## Whole-cell proteome of human HaCaT keratinocytes 2 hours after herpes simplex virus 1 infection [1-320 of 5775]

HaCaT cells are immortalized human skin keratinocytes. They were infected with herpes simplex virus 1 (strain KOS) at a high multiplicity (10 plaque-forming units per cell), so that nearly every cell was infected, and harvested 2 hours later. Whole-cell lysates were quantified with tandem mass tags and MS3 acquisition. At this early stage the virus is expressing its immediate-early genes and beginning to remodel the host cell.

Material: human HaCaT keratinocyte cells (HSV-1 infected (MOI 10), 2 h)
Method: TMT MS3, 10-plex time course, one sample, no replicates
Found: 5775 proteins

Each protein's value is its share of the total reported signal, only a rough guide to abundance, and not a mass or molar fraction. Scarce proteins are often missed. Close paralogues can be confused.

AHNAK (Neuroblast differentiation-associated protein AHNAK): 1.3%; PLEC (Plectin): 0.51%; MYH9 (Myosin-9): 0.48%; FLNB (Filamin-B): 0.46%; FLNA (Filamin-A): 0.44%; HSPA8 (Heat shock cognate 71 kDa protein): 0.43%; LMNA (Prelamin-A/C): 0.39%; HSP90AA1 (Heat shock protein HSP 90-alpha): 0.35%.
GAPDH (Glyceraldehyde-3-phosphate dehydrogenase): 0.3%; EEF2 (Elongation factor 2): 0.29%; HSPA5 (Endoplasmic reticulum chaperone BiP): 0.25%; H2AX (Histone H2AX): 0.25%; ENO1 (Alpha-enolase): 0.25%; TUBA1B (Tubulin alpha-1B chain): 0.24%; MYOF (Myoferlin): 0.23%; H2BC18 (Histone H2B type 2-F): 0.22%.
HSPA1B (Heat shock 70 kDa protein 1B): 0.22%; VCL (Vinculin): 0.22%; SPTAN1 (Spectrin alpha chain, non-erythrocytic 1): 0.22%; PKM (Pyruvate kinase PKM): 0.21%; DYNC1H1 (Cytoplasmic dynein 1 heavy chain 1): 0.21%; ANXA1 (Annexin A1): 0.21%; EPRS1 (Bifunctional glutamate/proline--tRNA ligase): 0.21%; NCL (Nucleolin): 0.2%.
TUBB4B (Tubulin beta-4B chain): 0.2%; HSP90AB1 (Heat shock protein HSP 90-beta): 0.2%; STIP1 (Stress-induced-phosphoprotein 1): 0.19%; H1-3 (Histone H1.3): 0.19%; PGK1 (Phosphoglycerate kinase 1): 0.19%; MKI67 (Proliferation marker protein Ki-67): 0.19%; NME2 (Nucleoside diphosphate kinase B): 0.19%; YWHAE (14-3-3 protein epsilon): 0.18%.
HSPA4 (Heat shock 70 kDa protein 4): 0.18%; HSPD1 (60 kDa heat shock protein, mitochondrial): 0.18%; PLS3 (Plastin-3): 0.18%; CLTC (Clathrin heavy chain 1): 0.18%; SFN (14-3-3 protein sigma): 0.18%; ACTN4 (Alpha-actinin-4): 0.18%; EZR (Ezrin): 0.17%; KTN1 (Kinectin): 0.17%.
IQGAP1 (Ras GTPase-activating-like protein IQGAP1): 0.17%; RPL7A (Large ribosomal subunit protein eL8): 0.17%; RANBP2 (E3 SUMO-protein ligase RanBP2): 0.17%; SPTBN1 (Spectrin beta chain, non-erythrocytic 1): 0.17%; PDIA3 (Protein disulfide-isomerase A3): 0.16%; PRKDC (DNA-dependent protein kinase catalytic subunit): 0.16%; HSPH1 (Heat shock protein 105 kDa): 0.16%; RPS3 (Small ribosomal subunit protein uS3): 0.16%.
HMGB1 (High mobility group protein B1): 0.16%; TPR (Nucleoprotein TPR): 0.16%; LRPPRC (Leucine-rich PPR motif-containing protein, mitochondrial): 0.15%; SERPINB5 (Serpin B5): 0.15%; AHNAK2 (Protein AHNAK2): 0.15%; PPL (Periplakin): 0.15%; CCT5 (T-complex protein 1 subunit epsilon): 0.15%; PPIA (Peptidyl-prolyl cis-trans isomerase A): 0.15%.
HNRNPM (Heterogeneous nuclear ribonucleoprotein M): 0.15%; TKT (Transketolase): 0.15%; RPS11 (Small ribosomal subunit protein uS17): 0.14%; PCNA (Proliferating cell nuclear antigen): 0.14%; FASN (Fatty acid synthase): 0.14%; NUMA1 (Nuclear mitotic apparatus protein 1): 0.14%; PRPF8 (Pre-mRNA-processing-splicing factor 8): 0.14%; RPL5 (Large ribosomal subunit protein uL18): 0.14%.
ALDOA (Fructose-bisphosphate aldolase A): 0.14%; FKBP4 (Peptidyl-prolyl cis-trans isomerase FKBP4): 0.14%; LDHA (L-lactate dehydrogenase A chain): 0.14%; HNRNPC (Heterogeneous nuclear ribonucleoproteins C1/C2): 0.14%; CCT8 (T-complex protein 1 subunit theta): 0.13%; EEF1G (Elongation factor 1-gamma): 0.13%; HSPA9 (Stress-70 protein, mitochondrial): 0.13%; P4HB (Protein disulfide-isomerase): 0.13%.
H3C1 (Histone H3.1): 0.13%; ATP1A1 (Sodium/potassium-transporting ATPase subunit alpha-1): 0.13%; PA2G4 (Proliferation-associated protein 2G4): 0.13%; EIF3A (Eukaryotic translation initiation factor 3 subunit A): 0.13%; RPL4 (Large ribosomal subunit protein uL4): 0.13%; MYH10 (Myosin-10): 0.13%; RPL3 (Large ribosomal subunit protein uL3): 0.13%; HSP90B1 (Endoplasmin): 0.13%.
PRDX1 (Peroxiredoxin-1): 0.13%; AARS1 (Alanine--tRNA ligase, cytoplasmic): 0.13%; HNRNPU (Heterogeneous nuclear ribonucleoprotein U): 0.13%; SMC2 (Structural maintenance of chromosomes protein 2): 0.12%; SYNE2 (Nesprin-2): 0.12%; PARP1 (Poly [ADP-ribose] polymerase 1): 0.12%; MAP4 (Microtubule-associated protein 4): 0.12%; RRBP1 (Ribosome-binding protein 1): 0.12%.
AHCY (Adenosylhomocysteinase): 0.12%; MTHFD1 (C-1-tetrahydrofolate synthase, cytoplasmic): 0.12%; DDX21 (Nucleolar RNA helicase 2): 0.12%; SFPQ (Splicing factor, proline- and glutamine-rich): 0.12%; CAST (Calpastatin): 0.12%; EVPL (Envoplakin): 0.12%; EEF1A1P5 (Putative elongation factor 1-alpha-like 3): 0.11%; EPPK1 (Epiplakin): 0.11%.
SNRNP200 (U5 small nuclear ribonucleoprotein 200 kDa helicase): 0.11%; PDLIM1 (PDZ and LIM domain protein 1): 0.11%; DHX9 (ATP-dependent RNA helicase A): 0.11%; TCOF1 (Treacle protein): 0.11%; RPS3A (Small ribosomal subunit protein eS1): 0.11%; SMC1A (Structural maintenance of chromosomes protein 1A): 0.11%; RAN (GTP-binding nuclear protein Ran): 0.11%; ACTB (Actin, cytoplasmic 1): 0.11%.
GART (Trifunctional purine biosynthetic protein adenosine-3): 0.11%; MYO1B (Unconventional myosin-Ib): 0.11%; TRIM29 (Tripartite motif-containing protein 29): 0.11%; EIF4G1 (Eukaryotic translation initiation factor 4 gamma 1): 0.1%; TPI1 (Triosephosphate isomerase): 0.1%; PDIA4 (Protein disulfide-isomerase A4): 0.1%; GPI (Glucose-6-phosphate isomerase): 0.1%; PYGL (Glycogen phosphorylase, liver form): 0.1%.
MACF1 (Microtubule-actin cross-linking factor 1, isoforms 1/2/3/4/5): 0.1%; COPB2 (Coatomer subunit beta'): 0.1%; SSB (Lupus La protein): 0.1%; ILF3 (Interleukin enhancer-binding factor 3): 0.1%; PRRC2C (Protein PRRC2C): 0.1%; TARS1 (Threonine--tRNA ligase 1, cytoplasmic): 0.099%; CAP1 (Adenylyl cyclase-associated protein 1): 0.099%; EIF5B (Eukaryotic translation initiation factor 5B): 0.099%.
XRCC6 (X-ray repair cross-complementing protein 6): 0.099%; NASP (Nuclear autoantigenic sperm protein): 0.098%; VCP (Transitional endoplasmic reticulum ATPase): 0.098%; RPS10 (Small ribosomal subunit protein eS10): 0.098%; H4C1 (Histone H4): 0.098%; TLN1 (Talin-1): 0.098%; SLK (STE20-like serine/threonine-protein kinase): 0.097%; CCT3 (T-complex protein 1 subunit gamma): 0.096%.
CCT2 (T-complex protein 1 subunit beta): 0.096%; PSMD2 (26S proteasome non-ATPase regulatory subunit 2): 0.096%; TUBB3 (Tubulin beta-3 chain): 0.096%; MDH2 (Malate dehydrogenase, mitochondrial): 0.094%; SERBP1 (SERPINE1 mRNA-binding protein 1): 0.094%; HSPE1 (10 kDa heat shock protein, mitochondrial): 0.094%; PPIB (Peptidyl-prolyl cis-trans isomerase B): 0.093%; RPS2 (Small ribosomal subunit protein uS5): 0.092%.
NOLC1 (Nucleolar and coiled-body phosphoprotein 1): 0.092%; HNRNPR (Heterogeneous nuclear ribonucleoprotein R): 0.092%; BCAP31 (B-cell receptor-associated protein 31): 0.092%; GLUD1 (Glutamate dehydrogenase 1, mitochondrial): 0.091%; UBA1 (Ubiquitin-like modifier-activating enzyme 1): 0.091%; SUPT16H (FACT complex subunit SPT16): 0.091%; ATP5F1B (ATP synthase F(1) complex subunit beta, mitochondrial): 0.091%; PYGB (Glycogen phosphorylase, brain form): 0.091%.
IMMT (MICOS complex subunit MIC60): 0.09%; TJP2 (Tight junction protein 2): 0.09%; GOT2 (Aspartate aminotransferase, mitochondrial): 0.09%; EEF1D (Elongation factor 1-delta): 0.09%; RPL32 (Large ribosomal subunit protein eL32): 0.09%; XRCC5 (X-ray repair cross-complementing protein 5): 0.09%; RPL27A (Large ribosomal subunit protein uL15): 0.089%; RAD50 (DNA repair protein RAD50): 0.087%.
LMNB1 (Lamin-B1): 0.087%; LMNB2 (Lamin-B2): 0.087%; NUDC (Nuclear migration protein nudC): 0.086%; PSMD1 (26S proteasome non-ATPase regulatory subunit 1): 0.086%; EIF2S2 (Eukaryotic translation initiation factor 2 subunit 2): 0.086%; CFL1 (Cofilin-1): 0.085%; PFKP (ATP-dependent 6-phosphofructokinase, platelet type): 0.085%; ATP5F1A (ATP synthase F(1) complex subunit alpha, mitochondrial): 0.085%.
DDX5 (Probable ATP-dependent RNA helicase DDX5): 0.085%; TOP2A (DNA topoisomerase 2-alpha): 0.085%; ANXA8L1 (Annexin A8-like protein 1): 0.085%; KIF5B (Kinesin-1 heavy chain): 0.085%; TOP1 (DNA topoisomerase 1): 0.085%; EIF3B (Eukaryotic translation initiation factor 3 subunit B): 0.084%; TFRC (Transferrin receptor protein 1): 0.084%; TAGLN2 (Transgelin-2): 0.084%.
NAA15 (N-alpha-acetyltransferase 15, NatA auxiliary subunit): 0.084%; SEPTIN9 (Septin-9): 0.083%; CCT6A (T-complex protein 1 subunit zeta): 0.083%; MYH14 (Myosin-14): 0.083%; ACTN1 (Alpha-actinin-1): 0.083%; EIF2S1 (Eukaryotic translation initiation factor 2 subunit 1): 0.083%; COPA (Coatomer subunit alpha): 0.083%; PHGDH (D-3-phosphoglycerate dehydrogenase): 0.083%.
THRAP3 (Thyroid hormone receptor-associated protein 3): 0.083%; HNRNPA2B1 (Heterogeneous nuclear ribonucleoproteins A2/B1): 0.082%; RPS6 (Small ribosomal subunit protein eS6): 0.082%; HADHA (Trifunctional enzyme subunit alpha, mitochondrial): 0.082%; SMC3 (Structural maintenance of chromosomes protein 3): 0.082%; RPL13A (Large ribosomal subunit protein uL13): 0.082%; CTNNA1 (Catenin alpha-1): 0.082%; SF3B2 (Splicing factor 3B subunit 2): 0.081%.
EIF3L (Eukaryotic translation initiation factor 3 subunit L): 0.081%; SND1 (Staphylococcal nuclease domain-containing protein 1): 0.081%; CANX (Calnexin): 0.081%; CTTN (Src substrate cortactin): 0.08%; YWHAZ (14-3-3 protein zeta/delta): 0.08%; TUFM (Elongation factor Tu, mitochondrial): 0.08%; DDX27 (Probable ATP-dependent RNA helicase DDX27): 0.08%; SF3B1 (Splicing factor 3B subunit 1): 0.08%.
RPL6 (Large ribosomal subunit protein eL6): 0.08%; BZW1 (eIF5-mimic protein 2): 0.079%; HNRNPK (Heterogeneous nuclear ribonucleoprotein K): 0.079%; KHSRP (Far upstream element-binding protein 2): 0.079%; PDCD11 (Protein RRP5 homolog): 0.079%; GTPBP4 (GTP-binding protein 4): 0.079%; PFN1 (Profilin-1): 0.078%; FSCN1 (Fascin): 0.078%.
RPL24 (Large ribosomal subunit protein eL24): 0.078%; UACA (Uveal autoantigen with coiled-coil domains and ankyrin repeats): 0.078%; RPS9 (Small ribosomal subunit protein uS4): 0.078%; CTNND1 (Catenin delta-1): 0.077%; CSDE1 (Cold shock domain-containing protein E1): 0.077%; TPP2 (Tripeptidyl-peptidase 2): 0.077%; SF3B3 (Splicing factor 3B subunit 3): 0.077%; RPS18 (Small ribosomal subunit protein uS13): 0.077%.
TRIP11 (Thyroid receptor-interacting protein 11): 0.077%; PNN (Pinin): 0.077%; TALDO1 (Transaldolase): 0.076%; CALR (Calreticulin): 0.076%; DDX17 (Probable ATP-dependent RNA helicase DDX17): 0.076%; EIF3C (Eukaryotic translation initiation factor 3 subunit C): 0.076%; TCP1 (T-complex protein 1 subunit alpha): 0.076%; HNRNPD (Heterogeneous nuclear ribonucleoprotein D0): 0.076%.
RUVBL2 (RuvB-like 2): 0.076%; PABPC1 (Polyadenylate-binding protein 1): 0.076%; TRIM28 (Transcription intermediary factor 1-beta): 0.075%; CKAP5 (Cytoskeleton-associated protein 5): 0.075%; EFTUD2 (116 kDa U5 small nuclear ribonucleoprotein component): 0.075%; EIF4G2 (Eukaryotic translation initiation factor 4 gamma 2): 0.075%; CAVIN1 (Caveolae-associated protein 1): 0.075%; SMC4 (Structural maintenance of chromosomes protein 4): 0.074%.
LIMA1 (LIM domain and actin-binding protein 1): 0.074%; CSE1L (Exportin-2): 0.074%; HNRNPUL2 (Heterogeneous nuclear ribonucleoprotein U-like protein 2): 0.074%; PGD (6-phosphogluconate dehydrogenase, decarboxylating): 0.074%; NONO (Non-POU domain-containing octamer-binding protein): 0.073%; DNMT1 (DNA (cytosine-5)-methyltransferase 1): 0.073%; RACK1 (Small ribosomal subunit protein RACK1): 0.073%; RPL7 (Large ribosomal subunit protein uL30): 0.073%.
RPN1 (Dolichyl-diphosphooligosaccharide--protein glycosyltransferase subunit 1): 0.073%; SLC3A2 (Amino acid transporter heavy chain SLC3A2): 0.073%; TES (Testin): 0.073%; DIAPH1 (Protein diaphanous homolog 1): 0.073%; CAND1 (Cullin-associated NEDD8-dissociated protein 1): 0.072%; WARS1 (Tryptophan--tRNA ligase, cytoplasmic): 0.072%; ARCN1 (Coatomer subunit delta): 0.072%; ADAR (Double-stranded RNA-specific adenosine deaminase): 0.072%.
H1-5 (Histone H1.5): 0.072%; VDAC1 (Non-selective voltage-gated ion channel VDAC1): 0.071%; DSTN (Destrin): 0.071%; EEA1 (Early endosome antigen 1): 0.071%; PSMA1 (Proteasome subunit alpha type-1): 0.071%; MSN (Moesin): 0.07%; DDB1 (DNA damage-binding protein 1): 0.07%; TOMM70 (Mitochondrial import receptor subunit TOM70): 0.07%.
YARS1 (Tyrosine--tRNA ligase, cytoplasmic): 0.07%; DARS1 (Aspartate--tRNA ligase, cytoplasmic): 0.07%; HDGF (Hepatoma-derived growth factor): 0.07%; HDLBP (Vigilin): 0.07%; HNRNPA3 (Heterogeneous nuclear ribonucleoprotein A3): 0.069%; KARS1 (Lysine--tRNA ligase): 0.069%; RPL18A (Large ribosomal subunit protein eL20): 0.069%; RPLP0 (Large ribosomal subunit protein uL10): 0.069%.
ANXA3 (Annexin A3): 0.069%; TPM3 (Tropomyosin alpha-3 chain): 0.069%; GDI2 (Rab GDP dissociation inhibitor beta): 0.068%; GCN1 (Stalled ribosome sensor GCN1): 0.068%; PABPC4 (Polyadenylate-binding protein 4): 0.068%; RPL18 (Large ribosomal subunit protein eL18): 0.068%; GSPT1 (Eukaryotic peptide chain release factor GTP-binding subunit ERF3A): 0.068%; FARSB (Phenylalanine--tRNA ligase beta subunit): 0.068%.
CAD (Multifunctional protein CAD): 0.068%; RPS16 (Small ribosomal subunit protein uS9): 0.068%; PKP3 (Plakophilin-3): 0.067%; HYOU1 (Hypoxia up-regulated protein 1): 0.067%; TNKS1BP1 (182 kDa tankyrase-1-binding protein): 0.067%; ITGA6 (Integrin alpha-6): 0.067%; RRM1 (Ribonucleoside-diphosphate reductase large subunit): 0.067%; LTA4H (Leukotriene A-4 hydrolase): 0.067%.
PPA1 (Inorganic pyrophosphatase): 0.067%; RTCB (RNA-splicing ligase RtcB homolog): 0.067%; RPS27A (Ubiquitin-ribosomal protein eS31 fusion protein): 0.067%; ACLY (ATP-citrate synthase): 0.067%; PSME1 (Proteasome activator complex subunit 1): 0.066%; NPM1 (Nucleophosmin): 0.066%; CCT4 (T-complex protein 1 subunit delta): 0.066%; LASP1 (LIM and SH3 domain protein 1): 0.066%.
RPL13 (Large ribosomal subunit protein eL13): 0.065%; MYBBP1A (Myb-binding protein 1A): 0.065%; PSMC3 (26S proteasome regulatory subunit 6A): 0.065%; NAMPT (Nicotinamide phosphoribosyltransferase): 0.065%; RPL35A (Large ribosomal subunit protein eL33): 0.065%; ACIN1 (Apoptotic chromatin condensation inducer in the nucleus): 0.064%; PSAT1 (Phosphoserine aminotransferase): 0.064%; GSTP1 (Glutathione S-transferase P): 0.064%.
UBA6 (Ubiquitin-like modifier-activating enzyme 6): 0.064%; TJP1 (Tight junction protein 1): 0.064%; CCT7 (T-complex protein 1 subunit eta): 0.064%; PGAM1 (Phosphoglycerate mutase 1): 0.064%; RPL23A (Large ribosomal subunit protein uL23): 0.064%; AP2B1 (AP-2 complex subunit beta): 0.064%; DDX1 (ATP-dependent RNA helicase DDX1): 0.063%; PDCD6IP (Programmed cell death 6-interacting protein): 0.063%.
EGFR (Epidermal growth factor receptor): 0.063%; VDAC2 (Non-selective voltage-gated ion channel VDAC2): 0.063%; PRPF6 (Pre-mRNA-processing factor 6): 0.063%; LAMC2 (Laminin subunit gamma-2): 0.063%; ITGB1 (Integrin beta-1): 0.063%; DDX3X (ATP-dependent RNA helicase DDX3X): 0.063%; RPL29 (Large ribosomal subunit protein eL29): 0.063%; CACYBP (Calcyclin-binding protein): 0.063%.
HSPB1 (Heat shock protein beta-1): 0.062%; DDX39B (Spliceosome RNA helicase DDX39B): 0.062%; TPT1 (Translationally-controlled tumor protein): 0.062%; DNAJA2 (DnaJ homolog subfamily A member 2): 0.061%; CHORDC1 (Cysteine and histidine-rich domain-containing protein 1): 0.061%; ABCE1 (ATP-binding cassette sub-family E member 1): 0.061%; GMPS (GMP synthase [glutamine-hydrolyzing]): 0.061%; SVIL (Supervillin): 0.061%.
GARS1 (Glycine--tRNA ligase): 0.061%; LAD1 (Ladinin-1): 0.06%; SYNCRIP (Heterogeneous nuclear ribonucleoprotein Q): 0.06%; RPL21 (Large ribosomal subunit protein eL21): 0.06%; ATIC (Bifunctional purine biosynthesis protein ATIC): 0.06%; EIF4B (Eukaryotic translation initiation factor 4B): 0.06%; EIF2A (Eukaryotic translation initiation factor 2A): 0.06%; IGF2BP3 (Insulin-like growth factor 2 mRNA-binding protein 3): 0.06%.

The top of the list is the abundant keratinocyte housekeeping proteome. This includes AHNAK, plectin, myosin-9, filamins, HSP70/HSP90 chaperones, glycolytic enzymes and translation factors.